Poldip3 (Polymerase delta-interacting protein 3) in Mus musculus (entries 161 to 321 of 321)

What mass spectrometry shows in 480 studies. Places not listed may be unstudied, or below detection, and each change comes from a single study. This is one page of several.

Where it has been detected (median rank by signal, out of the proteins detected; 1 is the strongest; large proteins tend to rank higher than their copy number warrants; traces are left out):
brown adipose tissue; no. 2600 of 6300 (2 studies, 1100 to 4100)
lymph node fibroblastic reticular cells; no. 1700 of 2800 (1 study)
paw skin; no. 2800 of 6900 (2 studies, 2300 to 3200)
colon (Mus musculus with Citrobacter rodentium); no. 2300 of 4700 (1 study)
Hoxb8-FL cells; no. 1700 of 2600 (1 study)
colon; no. 2900 of 7500 (5 studies, 1900 to 5200)
bone marrow-derived macrophages; no. 2700 of 6300 (6 studies, 1800 to 4300)
MH22a cells; no. 2700 of 6300 (1 study)
lung fibroblasts; no. 2900 of 7100 (1 study)
heart left ventricle; no. 2300 of 4200 (1 study)
kidney tubules; no. 2700 of 6100 (2 studies, 2400 to 3100)
forebrain; no. 3100 of 7600 (1 study)
spinal cord neural stem cells; no. 2600 of 5400 (1 study)
cardiac outflow tract; no. 2900 of 6200 (1 study)
large intestine; no. 3100 of 7300 (1 study)
intestine; no. 3200 of 7600 (3 studies, 1700 to 3500)
Paneth cells (Mus musculus with Salmonella enterica); no. 2500 of 4600 (1 study)
intestinal epithelial cells; no. 3200 of 7300 (1 study)
heart; no. 2900 of 6000 (2 studies, 1600 to 4300)
bone marrow; no. 3000 of 6200 (3 studies, 1700 to 3800)
Hoxb8-derived macrophages; no. 2700 of 5100 (2 studies, 2600 to 2800)
peritoneal mast cells; no. 2600 of 4700 (1 study)
calvaria; no. 2600 of 4600 (1 study)
brain endothelial cells; no. 2800 of 5500 (3 studies, 2200 to 4000)
bone marrow-derived dendritic cells; no. 2200 of 3200 (1 study)
liver; no. 3000 of 5800 (41 studies, middle half 2500 to 3700)
prefrontal cortex; no. 3100 of 6200 (3 studies, 2900 to 3600)
Paneth cells; no. 2600 of 4600 (1 study)
late 2-cell embryo; no. 2800 of 5200 (2 studies, 2300 to 3400)
osteoclasts; no. 2300 of 3400 (1 study)
lung; no. 3200 of 6600 (11 studies, middle half 2700 to 3500)
cerebral cortex; no. 3200 of 6600 (7 studies, 1000 to 4700)
alveolar macrophages; no. 2500 of 4000 (1 study)
small intestine epithelium; no. 2600 of 4200 (2 studies, 2300 to 2900)
splenic red pulp macrophages; no. 3200 of 6400 (1 study)
subcutaneous white adipose tissue; no. 3400 of 7100 (2 studies, 2600 to 4100)
striatum; no. 3400 of 7200 (4 studies, 2500 to 4300)
hippocampal neurons; no. 3500 of 7300 (2 studies, 2700 to 4200)
sublingual gland; no. 2500 of 3900 (1 study)
dorsal root ganglion; no. 3800 of 8800 (2 studies, 3000 to 4600)
cecum; no. 2700 of 4200 (1 study)
kidney; no. 3400 of 6700 (11 studies, middle half 2900 to 4100)
NSC-34 cells; no. 3300 of 6300 (1 study)
kidney glomerulus; no. 3800 of 8800 (1 study)
astrocytes; no. 3400 of 6800 (2 studies, 2700 to 4100)
hypothalamus; no. 3400 of 6600 (4 studies, 970 to 4400)
pancreas; no. 3600 of 7400 (2 studies, 3500 to 3700)
hippocampus; no. 3400 of 6600 (10 studies, middle half 2500 to 4300)
brain; no. 3500 of 6900 (17 studies, middle half 2900 to 3900)
fetal liver HSPCs; no. 2600 of 3800 (1 study)
visceral adipose tissue; no. 3500 of 6300 (2 studies, 2700 to 4300)
glomeruli; no. 4400 of 9700 (1 study)
subcutaneous adipose tissue; no. 4200 of 8700 (1 study)
skin fibroblasts; no. 3300 of 5400 (1 study)
MIN6 cells; no. 3400 of 5600 (2 studies, 1800 to 5000)
N9 microglia; no. 3700 of 6300 (1 study)
stomach; no. 4100 of 7700 (3 studies, 3700 to 4400)
small intestine; no. 3400 of 5200 (1 study)
epididymal white adipose tissue; no. 3700 of 6200 (3 studies, 2300 to 4300)
thalamus; no. 4600 of 8800 (1 study)
adipose tissue; no. 4000 of 6500 (1 study)
podocytes; no. 4300 of 7400 (1 study)
gonadal adipose tissue; no. 4100 of 6400 (1 study)
skeletal muscle; no. 4200 of 6500 (3 studies, 1800 to 5500)
sciatic nerve; no. 4400 of 7000 (3 studies, 1500 to 4500)
diaphragm; no. 4200 of 6100 (1 study)
gonadal white adipocytes; no. 5100 of 7600 (1 study)

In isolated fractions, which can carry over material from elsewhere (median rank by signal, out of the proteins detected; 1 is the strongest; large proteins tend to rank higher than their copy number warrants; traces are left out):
pluripotent stem cells, chromatin; no. 180 of 5600 (1 study)
bone marrow-derived dendritic cells, phagosomes; no. 120 of 2300 (1 study)
embryonic stem cells, acid-extracted histones; no. 90 of 720 (2 studies, 50 to 130)
C2C12 cells, nucleus; no. 350 of 5800 (1 study)
embryonic stem cells, nucleus; no. 330 of 4900 (2 studies, 280 to 380)
early differentiated embryonic stem cells, chromatin; no. 350 of 4200 (1 study)
brain, pericentric heterochromatin; no. 330 of 2800 (1 study)
embryonic stem cells, chromatin; no. 360 of 3400 (6 studies, 98 to 700)
epiblast stem cells, chromatin; no. 460 of 4000 (1 study)
iKras PDAC cells, RNA-bound proteins (OOPS interface); no. 370 of 2200 (1 study)
forebrain excitatory neurons, nucleus; no. 380 of 2100 (1 study)
liver, nucleus; no. 450 of 2800 (1 study)
iKras PDAC cells, OOPS organic phase; no. 470 of 2600 (1 study)
embryonic stem cells, nuclear extract; no. 580 of 3200 (2 studies, 460 to 700)
liver, pericentric heterochromatin; no. 470 of 2100 (1 study)
Engelbreth-Holm-Swarm sarcoma, extracellular matrix; no. 480 of 1600 (1 study)
brain, nucleus; no. 670 of 3100 (1 study)
liver, nuclear extract; no. 1200 of 6500 (1 study)
stem cells, chromatin; no. 1100 of 4600 (1 study)
kidney, nuclear extract; no. 1400 of 7200 (1 study)
MH-S cells, extracellular vesicles; no. 1100 of 4300 (1 study)
bone marrow, membranes; no. 1600 of 8500 (1 study)
pancreas, soluble fraction; no. 1100 of 4000 (1 study)
mesothelial cells, membranes; no. 1400 of 6000 (1 study)
lung, nuclear extract; no. 2000 of 7400 (1 study)

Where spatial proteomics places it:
nucleus, non-chromatin; E14TG2a cells
nucleus; liver

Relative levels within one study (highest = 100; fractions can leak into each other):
glomerular endothelial cells 100, mesangial cells 28, podocytes 23
blastocyst 100, morula 42, 8-cell embryo 34, late 2-cell embryo 30, down to late 1-cell embryo 5
microglia 100, cultured microglia 20, BV-2 cells 18
cerebellum 100, cerebral cortex 45, hippocampus 44
paw skin 100, dorsal spinal cord 37, dorsal root ganglion 36, sciatic nerve 35
fractions of neural stem cells: nucleus 100, whole 34, cytosol 13
cerebellum 100, olfactory bulb 84, septum 56, frontal cortex 53, down to tectum 46
fractions of 4T1 cells: small extracellular vesicles 100, large extracellular vesicles 18, 2800 g pellet 17, motile vesicles 16, down to blebbisomes 13

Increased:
blastocyst vs full-grown oocyte [blastocysts from C57BL/6J female x PWK/PhJ male mice, cultured in vitro from 8-cell embryos vs full-grown oocytes of C57BL/6J female mice]: quantified only in Blastocyst (n=2)
48 h vs 0 h [mouse embryonic stem cell-derived gastruloids]: 1.5× (n=3)
wild-type Citrobacter rodentium infection vs uninfected [intestinal epithelial cells isolated from the colon of mice]: 1.4× (n=2)
hepatocyte-specific Atg7 knockout vs control [cytoplasmic fraction of livers from 3-month-old C57BL/6 mice]: 5.5×
lean-mouse adipocyte EVs (ultracentrifugation) vs vehicle [SILAC heavy-labelled mouse MIN6 insulinoma cells]: 1.5× (n=4)
high-fat diet, L-NAME and chronic hypoxia vs standard chow diet [right ventricle of adult mice]: 1.8× (n=4)
chronic hypoxia vs standard chow diet (normoxia) [right ventricle of adult mice]: 2.9× (n=4)

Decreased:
LPS + IL-4 stimulation vs naive [primary B cells from mouse lymph nodes, activated in culture]: 1.6× (n=3)
Compound 27 Elovl1 inhibitor (5 days) vs vehicle [cytoplasmic fraction of bone marrow cells from INR leukemic mice co-cultured with bone marrow endothelial cells]: 1.6× (n=3)
4 weeks vs 1 week of age [brain of C57BL/6J mice]: 1.6× (n=9)
C. rodentium-attached vs non-attached cells, wild-type infection at 6 dpi [EpCAM+ colonic epithelial cells sorted from distal colon of C57BL/6 mice]: 1.4× (n=3)
C. rodentium-attached vs non-attached cells, CRM12 infection at 6 dpi [EpCAM+ colonic epithelial cells sorted from distal colon of C57BL/6 mice]: 1.4× (n=3)
NMDA-induced chemical LTD vs untreated [primary cortical neurons cultured from E16.5 C57BL/6 mouse embryos]: 1.3× (n=4)
actinomycin D (4 h) vs DMSO in unstimulated cells [in vitro-differentiated OT-I effector cytotoxic T lymphocytes from mouse splenocytes]: 2.6× (n=4)
oxaliplatin (50 uM, 48 h) vs vehicle [cultured dorsal root ganglion explants of adult wild-type mice]: 1.6× (n=4)
day 4 neutrophils vs day 0 progenitors, control cells [neutrophils differentiated from mouse Hoxb8 cells for 4 days vs mouse Hoxb8 cell-derived progenitors, before differentiation]: 1.7× (n=3)
4 weeks vs 1 week of age [kidney of C57BL/6J mice]: 1.9× (n=10)
postnatal day 1 vs embryonic day 15.5, wild type [whole lenses of postnatal day 1 C57BL/6J mice vs whole lenses of embryonic day 15.5 C57BL/6J mice]: 1.4× (n=3)
postnatal day 5 vs day 2 [oocytes isolated from mouse ovaries]: 2.8× (n=6)
24 h 2D culture of primary hepatocytes vs whole liver [primary hepatocytes isolated from liver of adult male C57BL/6NTac mice and 2D-cultured vs liver of adult male C57BL/6NTac mice]: 4× (n=8)

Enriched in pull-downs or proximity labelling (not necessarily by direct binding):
UV cross-linked vs non-cross-linked, wild type [RNA-bound peptides from brain cells of 12-week-old wild-type and R6/2 Huntington's disease model mice]: 150× (n=5)
UV cross-linked vs non-cross-linked, R6/2 model [RNA-bound peptides from brain cells of 12-week-old wild-type and R6/2 Huntington's disease model mice]: 140× (n=5)
PKA phospho-substrate antibody pull-down vs IgG control [anti-PKA phospho-substrate (RRXS/T) pull-downs from wild-type mouse brain]: quantified only in PKA substrate IP (n=4)
anti-gephyrin DARPin-hFc 27G2 pull-down vs control DARPin E3_5-hFc pull-down [pull-downs with anti-gephyrin or control binders from cortex and hippocampus lysates of adult C57BL/6J mice]: quantified only in DARPin 27G2 (n=3, technical repeats)
ATG7(2) pull-down vs empty vector pull-down [anti-FLAG pull-downs from Atg7 knockout mouse embryonic fibroblasts]: 2.1× (n=3)
Mta3-FLAG pull-down vs untagged control pull-down [anti-FLAG pull-downs from nuclear extracts of mouse E14 embryonic stem cells]: quantified only in Mta3 bait (n=3, technical repeats)
Mta3-FLAG pull-down vs untagged control pull-down, both after Mbd3 deletion [anti-FLAG pull-downs from nuclear extracts of mouse E14 embryonic stem cells]: quantified only in Mta3 bait Mbd3 deleted (n=3, technical repeats)
EED pull-down vs control IgG [co-immunoprecipitations from wild-type mouse embryonic stem cells]: 3.8× (n=3)
EU-labelled vs no-EU control, 0 h of NANOG degradation [EU-RNA click-chemistry pull-downs from mouse embryonic stem cells]: 4.4× (n=3)
EU-labelled vs no-EU control, 6 h of NANOG degradation [EU-RNA click-chemistry pull-downs from mouse embryonic stem cells]: 2.8× (n=3)
ADNP2-Avi-3xFLAG pull-down vs untagged parental control [streptavidin pull-downs from mouse embryonic stem cells]: 2.2× (n=3)
KLF5 antibody pull-down vs IgG control [anti-KLF5 and control IgG immunoprecipitations from mouse E14 embryonic stem cells]: 2.8× (n=3)
TRF2 ChIP vs IgG ChIP [ChIP pull-downs of crosslinked chromatin from mouse liver]: 6× (n=4)
GST-Zfp697 pull-down vs GST alone [GST pull-downs from nuclear extracts of livers of adult male C57BL/6N mice]: 54× (n=3)
UV-crosslinked vs non-crosslinked oligo-dT pull-down, normoxia [oligo-dT pull-downs of mRNA-bound proteins from mouse mIMCD-3 cells]: 2.1× (n=4)
UV-crosslinked vs non-crosslinked oligo-dT pull-down, hypoxia [oligo-dT pull-downs of mRNA-bound proteins from mouse mIMCD-3 cells]: 3.7× (n=3)
KLF5 antibody pull-down vs IgG control [anti-KLF5 and control IgG immunoprecipitations from mouse trophoblast stem cells]: 5.8× (n=3)

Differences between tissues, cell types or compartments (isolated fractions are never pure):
MoVes vs small EVs [extracellular vesicles from mouse 4T1 breast cancer cells]: 5.4× lower (n=3)
cerebellum vs frontal cortex [Mus musculus]: 1.9× higher (n=8)
GFP-positive interneurons vs GFP-negative cells, both sham [Mus musculus]: 2.2× higher (n=6)
dentate gyrus granule cells vs CA pyramidal cells [Mus musculus]: 2.2× higher (n=2)
lung vs liver, ZT7 [Mus musculus nuclear extract]: 2.7× lower (n=3)
mesangial cells vs endothelial cells [Mus musculus]: 2.8× lower (n=5)
nucleus vs whole cell input [mouse neural stem cells]: 2.9× higher (n=4)
nucleus vs cytosol [mouse neural stem cells]: 6.8× higher (n=4)
sorted mast cells vs total peritoneal exudate cells [Mus musculus]: 2.3× lower (n=6)
podocytes vs endothelial cells [Mus musculus]: 3.9× lower (n=5)
outer nuclear layer vs photoreceptor segments, in control mice [Mus musculus]: 10× higher (n=6)
TIS vs parental cell lysate [Mus musculus T-cell blasts]: quantified only in CD4 T cells (n=3)
exosomes vs parental cell lysate [Mus musculus T-cell blasts]: quantified only in CD8 T cells (n=3)
CD8+ vs CD4+ T-cell blast lysate [Mus musculus T-cell blasts]: 1.6× lower (n=3)

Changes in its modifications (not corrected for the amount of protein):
S127 phosphorylation (Q8BG81): full-length Fgfr2 overexpression vs GFP [mouse NMuMG mammary epithelial cells stably expressing the indicated construct]: 1.5× higher (n=4)
S127 phosphorylation (Q8BG81): Fgfr2 lacking exon 18 overexpression vs GFP [mouse NMuMG mammary epithelial cells stably expressing the indicated construct]: 2× higher (n=4)
S133 phosphorylation (Q8BG81): HBSS starvation (1 h) vs fed DMEM, in ULK1-re-expressing cells [ULK1/ULK2 double knockout mouse embryonic fibroblasts]: 1.9× lower (n=5)
S133 phosphorylation (Q8BG81): etoposide (0.5 µM, 4 h) vs untreated [mouse embryonic stem cells grown in SILAC medium]: 3.9× lower (n=2)
S368 phosphorylation (Q8BG81): Ybx1 shRNA knockdown vs non-targeting shRNA [mouse Ba/F3 pro-B cells expressing JAK2 V617F]: 1.7× lower (n=4)
S368 phosphorylation (Q8BG81): HBSS starvation (1 h) vs fed DMEM, in ULK1-re-expressing cells [ULK1/ULK2 double knockout mouse embryonic fibroblasts]: 2.3× lower (n=5)
S368 phosphorylation (Q8BG81): day 3 vs day 1 after plating, wild-type Erk1 [mouse NIH3T3 cell clones stably expressing human Erk1]: 3.4× lower (n=3)
T140 phosphorylation (Q8BG81): 4OHT induction of cRAF-ErT2 (2 h) vs non-induced, both with DMSO [Erk1-knockout, Erk2-null mouse embryonic stem cells expressing analogue-sensitive Erk2 Q103A and inducible cRAF-ErT2]: 1.6× higher (n=3)